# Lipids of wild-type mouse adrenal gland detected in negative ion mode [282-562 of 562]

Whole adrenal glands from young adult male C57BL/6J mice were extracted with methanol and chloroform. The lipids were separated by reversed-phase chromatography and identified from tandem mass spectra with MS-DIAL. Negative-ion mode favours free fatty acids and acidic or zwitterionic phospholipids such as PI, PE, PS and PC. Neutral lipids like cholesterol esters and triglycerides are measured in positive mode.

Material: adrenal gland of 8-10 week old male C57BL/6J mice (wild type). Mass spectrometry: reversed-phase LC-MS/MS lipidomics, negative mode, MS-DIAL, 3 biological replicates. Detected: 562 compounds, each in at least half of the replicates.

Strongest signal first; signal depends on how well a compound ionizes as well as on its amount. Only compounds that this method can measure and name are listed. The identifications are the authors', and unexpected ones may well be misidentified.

282. HexCer 18:1;O2/16:0
283. PG 18:1_22:6
284. PE O-16:1/20:3
285. PE-Cer 42:1;O2
286. PE O-22:2/20:4
287. PS 16:0_22:6
288. FA 26:2
289. PE 18:1_20:1
290. CL 36:4_40:5
291. HexCer 18:1;O2/22:0
292. PE O-18:1_20:3
293. PE O-22:1/20:3
294. PI 18:1_22:5
295. FA 34:1
296. HexCer 42:0;O3
297. PC 18:1_22:6
298. PC 17:0_18:1
299. PE O-18:2_20:3
300. FAHFA 18:0/18:1
301. OxPC 18:1_18:2+2O
302. PC 18:0_20:2
303. CL 16:0_18:1_18:1_18:1
304. CL 16:1_18:2_18:2_18:2
305. LPE 17:0
306. Cer 18:1;O2/26:2
307. PC O-18:2/20:4
308. CL 34:1_36:2
309. PS 16:0_18:2
310. FA 26:4
311. CL 16:0_18:1_16:0_18:1
312. LPC 17:0
313. OxPC 18:0_18:2+2O
314. PS 42:8
315. Cer 18:0;O3/25:0
316. Cer 18:2;O2/18:0
317. PE O-22:2/22:4
318. CL 16:0_18:2_16:0_18:2
319. PS 18:1_22:6
320. PC 18:1_24:1
321. FA 30:5
322. FA 32:1
323. PC 15:0_18:2
324. PE-Cer 41:1;O2
325. CL 36:4_36:5
326. PS 39:3
327. SM 44:2;O2
328. CL 38:6_38:6
329. FA 28:1
330. PG 18:2_18:2
331. FA 28:0
332. FA 30:0
333. SM 17:1;O2/19:1
334. FA 26:6
335. LPE 20:5
336. FA 24:3
337. OxPE 18:1_20:4+1O
338. Cer 18:2;O2/24:2
339. LPE 22:4
340. PC O-16:1/20:5
341. OxPC 18:0_20:4+2O
342. PS 18:1_18:2
343. SM 42:1;O3
344. PC 19:0_18:2
345. PE 20:1_22:6
346. PG 18:0_18:1
347. Cer 18:0;O3/22:0
348. PE 16:0_16:1
349. FAHFA 18:3/18:1
350. OxPE 18:0_20:4+3O
351. PG 20:5_22:6
352. PI 18:0_17:1
353. PE 22:0_18:1
354. PS 18:0_20:2
355. LPC 22:6
356. PC 16:0_17:1
357. SM 18:2;O2/23:0
358. PG 16:0_20:4
359. OxPI 18:0_20:5;O
360. LPC 20:1
361. PE 16:0_20:3
362. PC 37:4
363. HexCer 40:1;O3
364. Cer 18:1;O2/11:0
365. PE O-20:1/22:6
366. PG 18:1_20:2
367. SM 16:2;O2/24:0
368. PE O-24:1/20:4
369. OxPE 16:0_20:4+1O
370. PG 22:5_22:5
371. PE 18:0_20:1
372. PE 20:1_22:5
373. PE O-18:3_20:5
374. PS 39:4
375. OxPG 18:0_18:1;O3
376. PE 16:0_18:0
377. PE 20:0_20:4
378. PC O-16:1/22:6
379. PG 18:1_18:1
380. LPC 20:2
381. PI O-18:0/20:4
382. LPC 20:5
383. HexCer 43:1;O2
384. PE O-20:1_18:2
385. PE 19:0_18:2
386. OxPC 18:1_18:2+1O
387. SM 33:1;O2
388. FAHFA 16:1/18:2
389. PC 33:0
390. FA 30:1
391. OxPE 18:1_20:4+2O
392. PE 18:1_24:1
393. PE 16:0_16:0
394. SM 34:1;O3
395. FAHFA 16:0/16:0
396. PE O-17:1/22:6
397. PE O-22:2/20:3
398. PE O-19:1_20:4
399. PE O-20:0_20:1
400. HexCer 43:1;O3
401. PG 20:5_22:5
402. PC 35:0
403. CL 38:4_38:4
404. PE O-17:1_18:2
405. PI 18:1_22:6
406. Cer 17:1;O2/16:0
407. PE O-20:1_20:1
408. LPS 22:1
409. PE 17:0_18:1
410. PS 42:9
411. OxPE 18:1_20:3+1O
412. PE 22:1_20:4
413. PE 17:0_22:5
414. FA 36:1
415. PE 17:0_18:2
416. PE 20:2_22:6
417. PE O-20:0/22:5
418. PC 17:1_18:2
419. Cer 18:1;O2/19:0
420. Cer 18:0;O3/26:0
421. FA 28:6
422. HexCer 18:1;O2/20:0
423. PG 16:0_16:0
424. PI 39:5
425. PG 18:1_20:5
426. PE 19:1_18:2
427. HexCer 42:1;O3
428. LNAPE 22:5/20:2
429. PE O-20:3/22:6
430. LPC 19:0
431. Cer 18:2;O2/22:1
432. PE O-16:1/16:0
433. LPC 20:3
434. LPG O-21:0
435. OxPC 16:0_20:4;O3
436. FAHFA 16:0/18:0
437. PE O-20:0_18:2
438. SM 32:1;O2
439. Cer 18:0;O2/18:0
440. Cer 18:1;O2/17:0
441. PE O-15:1_22:6
442. PE O-17:1/22:5
443. LPG 22:6
444. PE O-18:3_22:5
445. PE O-24:2/18:1
446. PC O-16:4/22:6
447. PE 19:0_22:6
448. OxPE 18:1_18:2+2O
449. LPE 20:3
450. PC O-16:1_18:2
451. FAHFA 18:2/16:1
452. FA 32:6
453. PE O-20:1_20:5
454. OxPE 18:1_18:2+1O
455. PG 18:1_20:1
456. OxPE 18:0_18:2+2O
457. FA 32:0
458. PC 19:0_18:1
459. PE 24:0_18:1
460. PS 20:4_22:6
461. LPC 16:1
462. OxPC 18:1_20:4;O2
463. LPC 20:0
464. PE 16:1_16:1
465. PC 20:1_20:3
466. SM 42:2;O3
467. LPE 20:1
468. LNAPE 20:5/16:1
469. PI 35:2
470. FA 36:10
471. LPI 18:1
472. LPI 16:0
473. PG 20:2_22:6
474. OxPE 18:0_20:3;O2
475. OxPS 18:0_18:1;O
476. LPC 15:0
477. Cer-AP t18:0/24:0+O
478. PE-Cer 34:1;O2
479. SM 43:2;O2
480. PC 17:0_22:6
481. CL 34:2_34:3
482. LPE O-20:1
483. LPE O-20:0
484. PE 18:0_24:5
485. OxPE 16:0_22:6+2O
486. PI 17:0_22:5
487. LPS 18:1
488. PC 19:1_18:2
489. PS 22:5_22:6
490. PE O-17:1/20:5
491. HexCer 42:3;O2
492. PC 22:1_18:2
493. FA 34:0
494. PE 24:1_20:4
495. LPC O-16:0
496. SM 41:1;O3
497. PE O-16:2_20:5
498. PE 20:1_20:2
499. PG 18:3_22:6
500. PE 17:0_20:5
501. HexCer 20:2;O2/22:0
502. OxPC 16:0_22:6+1O
503. HexCer 21:0;O2/20:1;O
504. LPS 16:0
505. LPC 22:5
506. FA 26:3
507. OxPE 16:0_18:2+2O
508. PI O-44:11
509. PE O-20:2/22:6
510. PE-Cer 42:2;O2
511. OxPC 18:0_20:3;O2
512. PE 19:0_20:5
513. HexCer 40:0;O3
514. PC 18:2_24:5
515. PE O-22:2/20:5
516. PI 37:5
517. LPE 16:1
518. FAHFA 20:2/18:1
519. HexCer 36:1;O2
520. PE 20:1_20:1
521. PI O-38:4
522. PC 20:2_20:2
523. PC O-16:1_20:3
524. PE 17:1_18:2
525. CL 16:1_16:1_18:2_18:2
526. Cer 18:1;O2/14:0
527. LPE 20:2
528. PI 20:1_22:5
529. LPE 19:0
530. Cer 18:0;O2/24:0
531. GM3 34:1;O2
532. HexCer 40:1;O2
533. Cer 18:0;O3/24:2
534. PE 19:0_18:1
535. PE O-20:1_20:3
536. HexCer 42:2;O3
537. LPS 22:6
538. Cer 17:1;O2/24:2
539. PE O-22:1/22:6
540. PI O-18:0/22:5
541. PG 18:2_20:5
542. FA 29:0
543. PI 40:8
544. LPS 18:2
545. LPG 18:1
546. PI O-18:1/22:5
547. PE 19:0_20:3
548. LPG 18:2
549. PE O-22:2/22:6
550. PI 17:0_20:3
551. LPG 22:5
552. Cer 22:0;O3/28:0
553. PC 22:5_22:5
554. PC 18:0_24:5 [seen in 2 of 3]
555. PI 19:0_20:3
556. PI 18:0_20:2
557. PI 40:9
558. PE 17:0_20:3
559. LPI 20:5
560. PI 18:2_20:5
561. PC 19:0_20:3 [seen in 2 of 3]
562. LPI 20:3